Title: CKAP4 (Cytoskeleton-associated protein 4), Homo sapiens (entries 1 to 262 of 1313)

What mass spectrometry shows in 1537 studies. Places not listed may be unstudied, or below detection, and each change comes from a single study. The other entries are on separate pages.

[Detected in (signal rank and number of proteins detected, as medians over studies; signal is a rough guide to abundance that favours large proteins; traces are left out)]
  iPSC-derived cardioids | #8 of 4600 (1 study)
  TIG-3 cells | #12 of 6700 (1 study)
  hTERT-BJ-5ta fibroblasts | #8 of 2300 (1 study)
  aortic smooth muscle cells | #16 of 5300 (1 study)
  astrocytes (Homo sapiens with Severe acute respiratory syndrome coronavirus 2) | #20 of 5600 (1 study)
  astrocytes (Homo sapiens with Human immunodeficiency virus 1 with Severe acute respiratory syndrome coronavirus 2) | #21 of 5600 (1 study)
  pericytes (Homo sapiens with Severe acute respiratory syndrome coronavirus 2) | #23 of 6500 (1 study)
  bone marrow stromal stem cells | #19 of 3700 (1 study)
  myoblasts (Homo sapiens with Zika virus) | #18 of 3300 (1 study)
  valve interstitial cells | #29 of 7600 (1 study)
  pericytes (Homo sapiens with Human immunodeficiency virus 1 with Severe acute respiratory syndrome coronavirus 2) | #27 of 6500 (1 study)
  HFE145 cells | #17 of 2400 (1 study)
  hepatic stellate cells | #28 of 6400 (1 study)
  HFF-1 cells (Homo sapiens with Human betaherpesvirus 5) | #25 of 5100 (1 study)
  proximal tubular epithelial cells | #30 of 6400 (1 study)
  Huh7 cells (Homo sapiens with MERS coronavirus) | #33 of 6900 (1 study)
  fibroblasts (Homo sapiens with Human betaherpesvirus 5) | #36 of 6900 (1 study)
  lentoid bodies | #41 of 8700 (1 study)
  HSMM-C3 cells | #29 of 4100 (1 study)
  WI-38 cells | #25 of 2500 (1 study)
  mesenchymal stem cells | #36 of 4800 (4 studies, 29 to 250)
  MRC-5 cells (Homo sapiens with Simian adenovirus Y25 with Severe acute respiratory syndrome coronavirus 2) | #41 of 5900 (1 study)
  IMR-90 cells | #47 of 7500 (1 study)
  trophectoderm stem cells | #34 of 3000 (1 study)
  Huh7 cells (Homo sapiens with SARS coronavirus) | #50 of 6500 (1 study)
  endometrial stromal cells | #23 of 1300 (1 study)
  osteoblasts | #55 of 7100 (1 study)
  Huh7 cells (Homo sapiens with Severe acute respiratory syndrome coronavirus 2) | #52 of 5900 (2 studies, 40 to 64)
  fibroblasts | #52 of 5700 (6 studies, 30 to 110)
  placenta barrier model | #57 of 7000 (1 study)
  rectal cancer | #43 of 4000 (1 study)
  HFFF2 cells | #56 of 6700 (1 study)
  CHLA-266 cells | #37 of 2700 (1 study)
  MRC-5 cells | #42 of 3500 (3 studies, 23 to 140)
  SU.86.86 cells | #64 of 7900 (1 study)
  pericytes | #58 of 6500 (1 study)
  mesangial cells | #60 of 6800 (1 study)
  N/TERT-1 keratinocytes | #62 of 6900 (1 study)
  dermal fibroblasts | #56 of 5300 (10 studies, middle half 33 to 140)
  bone marrow stromal cells | #41 of 2800 (2 studies, 22 to 60)
  HLE-B3 cells | #53 of 4600 (1 study)
  RH36 cells | #51 of 4300 (1 study)
  meibomian gland carcinoma cells | #50 of 3800 (1 study)
  bone marrow-derived mesenchymal stromal cells | #21 of 650 (1 study)
  AC16 cells (Homo sapiens with Severe acute respiratory syndrome coronavirus 2) | #55 of 4400 (1 study)
  MKN45 cells | #42 of 2400 (1 study)
  HBLAK cells | #43 of 2400 (1 study)
  SK-N-SH cells (Homo sapiens with Severe acute respiratory syndrome coronavirus 2) | #60 of 4600 (1 study)
  cholangiocytes | #77 of 7500 (1 study)
  H4 cells | #64 of 5100 (1 study)
  myospheres | #45 of 2500 (1 study)
  foreskin fibroblasts | #50 of 3000 (3 studies, 46 to 86)
  bone marrow mesenchymal stromal cells | #64 of 4800 (2 studies, 58 to 71)
  BJ-5ta cells | #76 of 6400 (1 study)
  iPSC-derived astrocytes (Homo sapiens with JC polyomavirus) | #83 of 7600 (1 study)
  iPSC-derived astrocytes | #80 of 6800 (4 studies, 36 to 210)
  HFF-1 cells | #66 of 4700 (4 studies, 34 to 230)
  DKFZ-BT66 cells | #74 of 5700 (1 study)
  coronary artery smooth muscle cells | #60 of 3600 (2 studies, 57 to 63)
  cardiac fibroblasts | #56 of 3200 (2 studies, 49 to 64)
  HFF-1 cells (Homo sapiens with Monkeypox virus) | #56 of 3000 (1 study)
  HFFF-TERT fibroblasts (Homo sapiens with Vaccinia virus) | #86 of 6900 (2 studies, 73 to 98)
  tumor | #81 of 6200 (1 study)
  bone marrow mesenchymal stem cells | #65 of 4000 (3 studies, 24 to 110)
  kidney tubular epithelial cells | #99 of 9200 (1 study)
  cytotrophoblast progenitor cells | #56 of 2900 (1 study)
  blood outgrowth endothelial cells | #95 of 8300 (1 study)
  H460 cells | #57 of 3000 (1 study)
  EA.hy926 cells | #93 of 7900 (2 studies, 59 to 130)
  skin fibroblasts | #67 of 4100 (9 studies, middle half 49 to 71)
  HFFF-TERT fibroblasts | #88 of 6900 (2 studies, 77 to 99)
  OKF6/TERT1 cells | #69 of 4100 (1 study)
  CHME3 cells | #66 of 3800 (1 study)
  pancreatic neuroendocrine neoplasm | #90 of 7000 (1 study)
  testicular peritubular cells | #56 of 2600 (2 studies, 22 to 89)
  granulosa cells | #70 of 4000 (4 studies, 51 to 220)
  BJ fibroblasts | #56 of 2500 (1 study)
  3D bone model | #65 of 3300 (1 study)
  HK-2 cells (Homo sapiens with Severe acute respiratory syndrome coronavirus 2) | #74 of 4300 (1 study)
  liver sinusoidal endothelial cells | #93 of 6800 (1 study)
  HFFF-TERT fibroblasts (Homo sapiens with Human betaherpesvirus 5) | #95 of 7000 (2 studies, 64 to 130)
  iPSC-derived neural cells | #100 of 8300 (1 study)
  1321N1 cells | #120 of 11000 (1 study)
  HFFF2 cells (Homo sapiens with Human betaherpesvirus 5) | #96 of 6800 (1 study)
  iPSC-derived cardiac cells | #98 of 6800 (1 study)
  MCF7 and T47D cells | #100 of 7400 (1 study)
  myoblasts | #63 of 2700 (2 studies, 26 to 100)
  brain microvascular endothelial cells | #85 of 4900 (5 studies, 68 to 100)
  Tig120 fibroblasts | #72 of 3500 (1 study)
  iPSC-derived retinal pigment epithelium | #110 of 7600 (1 study)
  urothelial tumor cells | #76 of 3700 (1 study)
  urothelial tumoroids | #78 of 3800 (1 study)
  iPSC-derived endothelial cells | #100 of 6700 (1 study)
  Hep3B2.1-7 cells | #100 of 6600 (1 study)
  bone marrow plasma cells | #91 of 4900 (2 studies, 66 to 120)
  internal thoracic artery endothelial cells | #72 of 3000 (1 study)
  SaOS-2 cells | #96 of 5400 (2 studies, 86 to 110)
  fibroblasts (Homo sapiens with human cytomegalovirus) | #110 of 6600 (1 study)
  fibroblasts (Homo sapiens with Murine respirovirus) | #120 of 7300 (1 study)
  olfactory neuroepithelial cells | #74 of 2900 (1 study)
  iPSC-derived podocytes | #80 of 3400 (1 study)
  dermal lymphatic endothelial cells | #95 of 4600 (1 study)
  endothelial cells | #92 of 4300 (1 study)
  HUVEC | #110 of 6000 (7 studies, 33 to 190)
  hTERT RPE-1 cells | #120 of 7100 (3 studies, 120 to 410)
  C-28/I2 cells | #88 of 3800 (1 study)
  H226 cells | #80 of 3100 (1 study)
  liver endothelial cells | #130 of 8400 (1 study)
  SW1710 cells | #72 of 2500 (1 study)
  ERα-CALUX cells | #100 of 4700 (1 study)
  TT cells | #130 of 8100 (1 study)
  induced hepatocytes | #110 of 5900 (1 study)
  ovarian carcinoma | #100 of 4400 (1 study)
  A1847 cells | #100 of 4400 (1 study)
  chorionic villi | #52 of 1100 (2 studies, 45 to 58)
  HCA2 fibroblasts | #68 of 2000 (1 study)
  1BR3-hTERT cells | #130 of 7400 (1 study)
  HCCLM3 cells | #120 of 5800 (1 study)
  ovarian tumor | #130 of 7300 (3 studies, 120 to 300)
  cancer-associated fibroblasts | #130 of 6700 (2 studies, 17 to 240)
  SCC61 cells | #91 of 3300 (1 study)
  cardiac microtissue | #91 of 3300 (1 study)
  iPSC-derived neuronal cells | #140 of 7600 (1 study)
  stem cell-derived cardiomyocyte aggregates | #100 of 4000 (1 study)
  HFFF-TERT fibroblasts (Homo sapiens with human cytomegalovirus) | #120 of 5800 (1 study)
  mammary xenograft tumor (Homo sapiens with Mus musculus) | #150 of 8100 (1 study)
  RERF-LC-KJ cells | #96 of 3300 (1 study)
  MD55A3 cells | #150 of 7700 (1 study)
  retinal pigment epithelium | #140 of 7100 (1 study)
  cartilage chondrocytes | #95 of 3100 (1 study)
  gingival fibroblasts (Homo sapiens with Human alphaherpesvirus 1) | #120 of 5200 (1 study)
  aortic endothelial cells | #140 of 6100 (2 studies, 110 to 160)
  astrocytes | #110 of 4000 (3 studies, 24 to 160)
  cardiac endothelial cells | #160 of 8400 (1 study)
  kidney endothelial cells | #160 of 8500 (1 study)
  lung endothelial cells | #160 of 8500 (1 study)
  myotubes | #90 of 2500 (3 studies, 55 to 100)
  SGBS preadipocytes | #92 of 2600 (1 study)
  podocytes | #94 of 2700 (2 studies, 74 to 120)
  A-498 cells | #130 of 5300 (2 studies, 95 to 170)
  endothelial colony forming cells | #170 of 8300 (1 study)
  stem cell-derived islets | #130 of 4700 (1 study)
  Huh7 cells | #150 of 6500 (14 studies, middle half 65 to 230)
  WM239A cells | #160 of 7200 (1 study)
  pleura | #140 of 5500 (1 study)
  DKFZ-BT40 cells | #140 of 5600 (1 study)
  skeletal muscle myotubes | #110 of 3400 (2 studies, 100 to 120)
  SNU-423 cells | #160 of 6600 (1 study)
  chorionic villus | #50 of 680 (1 study)
  KYSE-270 cells | #180 of 8300 (1 study)
  umbilical vein endothelial cells | #120 of 4100 (6 studies, 68 to 330)
  liver spheroids | #120 of 3700 (2 studies, 98 to 140)
  HepAD38 cells | #130 of 4400 (1 study)
  SF188 cells | #100 of 2800 (1 study)
  cortex-derived Silk-Ovarioids | #48 of 580 (1 study)
  amniotic fluid cells | #100 of 2700 (1 study)
  brain endothelial cells | #190 of 8500 (1 study)
  placental villi | #120 of 3200 (1 study)
  gingival epithelial cells | #70 of 1100 (1 study)
  iPSC-derived skeletal muscle cells | #71 of 1200 (1 study)
  iPSC-derived myoblasts | #160 of 5700 (1 study)
  MCF7-TR cells | #75 of 1300 (1 study)
  embryoid bodies | #180 of 7200 (1 study)
  bronchial epithelial cells (Homo sapiens with Severe acute respiratory syndrome-related coronavirus) | #160 of 5400 (1 study)
  SCC-25 cells | #120 of 3300 (1 study)
  pancreatic cancer cell lines | #130 of 3500 (1 study)
  HFF cells infected with parasites (Toxoplasma gondii with Homo sapiens) | #140 of 4000 (1 study)
  GSC456 glioblastoma stem cells | #180 of 7000 (1 study)
  bronchial epithelial cells (Homo sapiens with Severe acute respiratory syndrome coronavirus 2) | #160 of 5400 (1 study)
  U251 cells | #160 of 5400 (3 studies, 93 to 240)
  monocytes (Homo sapiens with Zika virus) | #120 of 2800 (1 study)
  SNU-387 cells | #170 of 6300 (2 studies, 100 to 240)
  WPMY-1 cells | #120 of 3100 (1 study)
  epidermis | #95 of 1900 (5 studies, 50 to 780)
  ABC-1 cells | #130 of 3300 (1 study)
  HFE cells | #91 of 1700 (1 study)
  pancreatic duct-like organoids | #160 of 5200 (2 studies, 92 to 240)
  placental villi (Homo sapiens with Zika virus) | #130 of 3200 (1 study)
  synovial membrane | #190 of 7000 (1 study)
  differentiated neural progenitor cells | #180 of 5900 (1 study)
  dental pulp stem cells | #160 of 4400 (1 study)
  PNT1A cells | #170 of 5300 (1 study)
  brainstem organoids | #130 of 3000 (1 study)
  giant cell tumor of bone cells | #200 of 7000 (1 study)
  osteosarcoma cells | #200 of 7100 (1 study)
  synovial fibroblasts | #110 of 2200 (3 studies, 73 to 140)
  LN-229 cells | #79 of 1100 (1 study)
  NCH82 cells | #120 of 2600 (1 study)
  hESC-derived organoids | #200 of 7200 (1 study)
  pancreatic tumor epithelium | #140 of 3200 (1 study)
  RD cells | #210 of 7700 (2 studies, 62 to 370)
  medulla-derived Silk-Ovarioids | #59 of 580 (1 study)
  midbrain organoids | #160 of 4400 (2 studies, 120 to 210)
  bronchial epithelial cells | #150 of 3700 (3 studies, 84 to 230)
  Calu-3 cells | #220 of 7400 (2 studies, 84 to 350)
  Expi293F cells | #150 of 3400 (1 study)
  cortical organoids | #180 of 4800 (5 studies, 69 to 280)
  metastatic pancreatic ductal adenocarcinoma tumor | #210 of 7000 (1 study)
  SK-N-SH cells (Homo sapiens with Japanese encephalitis virus) | #140 of 3200 (1 study)
  UPMM3 cells | #150 of 3200 (1 study)
  SK-N-SH cells | #150 of 3300 (1 study)
  pancreatic tumor | #180 of 5100 (4 studies, 150 to 410)
  iris | #140 of 2800 (1 study)
  SK-N-SH cells (Homo sapiens with West Nile virus) | #150 of 3200 (1 study)
  KGN cells | #170 of 4100 (3 studies, 58 to 180)
  fibroblastic foci | #120 of 2000 (2 studies, 100 to 130)
  pancreatic tumor stroma | #120 of 1900 (1 study)
  bladder cancer cell lines | #180 of 4900 (1 study)
  monocytes | #140 of 2900 (4 studies, 95 to 360)
  articular chondrocytes | #170 of 4000 (2 studies, 110 to 230)
  mitral valve | #140 of 3000 (1 study)
  Ewing sarcoma xenograft tumors (Homo sapiens with Mus musculus) | #200 of 5600 (1 study)
  ECRF24 cells | #160 of 3300 (1 study)
  HPNE cells | #140 of 2600 (2 studies, 130 to 150)
  T24 cells | #210 of 5700 (3 studies, 170 to 350)
  RPE1 cells | #150 of 3000 (6 studies, 61 to 260)
  buccal epithelial cells | #58 of 440 (1 study)
  PC-3 cells | #210 of 5800 (10 studies, middle half 160 to 280)
  SK-OV-3 cells | #160 of 3400 (6 studies, 120 to 590)
  tumor pericytes | #210 of 5600 (1 study)
  BxPC-3 cells | #160 of 3300 (3 studies, 160 to 580)
  metastatic tumor | #130 of 2100 (1 study)
  testis | #170 of 3900 (2 studies, 150 to 200)
  H441 cells | #240 of 7600 (3 studies, 95 to 350)
  GAMG cells | #240 of 7000 (2 studies, 200 to 270)
  prostate tumor orthograft (Homo sapiens with Mus musculus) | #150 of 3000 (1 study)
  COR-L24 cells | #260 of 8500 (1 study)
  SKOV3-IP1 cells | #230 of 6300 (1 study)
  OMM2.3 cells | #160 of 3300 (1 study)
  breast cell lines | #140 of 2300 (1 study)
  craniopharyngioma | #170 of 3600 (1 study)
  MEL202 R625G-DEG cells | #260 of 7900 (1 study)
  low-grade serous ovarian carcinoma cell lines | #220 of 5500 (1 study)
  luminal progenitor cells | #220 of 5800 (1 study)
  A549 cells (Homo sapiens with Human adenovirus C serotype 5) | #220 of 5600 (1 study)
  lung microvascular endothelial cells | #200 of 4600 (1 study)
  A549-hACE2 cells (Homo sapiens with Severe acute respiratory syndrome coronavirus 2) | #240 of 6700 (1 study)
  brown adipocytes | #170 of 3100 (1 study)
  PSN1 cells | #280 of 8900 (1 study)
  neural stem cell spheroids | #160 of 2600 (1 study)
  temporal artery | #200 of 4200 (1 study)
  glioblastoma stem cells | #170 of 2900 (2 studies, 61 to 270)
  A549-hACE2 cells | #250 of 6700 (1 study)
  786-O cells | #120 of 1600 (3 studies, 81 to 210)
  OV231 cells | #260 of 7200 (1 study)
  CuFi-5 cells | #190 of 3700 (1 study)
  QH cells | #180 of 3500 (1 study)
  1411H cells | #140 of 2100 (1 study)
  ovarian clear cell carcinoma cells | #240 of 6100 (1 study)
  pluripotent stem cell-derived neurons | #200 of 4100 (1 study)
  LNCaP AI cells | #260 of 6700 (1 study)
  22Rv1 cells | #220 of 5100 (9 studies, middle half 190 to 590)
  decidua | #140 of 1900 (1 study)
  MDA-MB-231 cells | #210 of 4100 (38 studies, middle half 120 to 380)
  Ewing sarcoma cells | #280 of 7300 (1 study)
  skin tumor | #260 of 6500 (1 study)
  kidney organoids | #200 of 3800 (2 studies)
  DAOY cells | #260 of 5900 (2 studies, 240 to 270)
  NCI-H1650 cells | #190 of 3300 (1 study)
  NCI-H1568 cells | #280 of 7200 (1 study)
  epithelium overlying fibroblastic foci | #170 of 2500 (1 study)
  JSQ-3 cells | #190 of 3300 (1 study)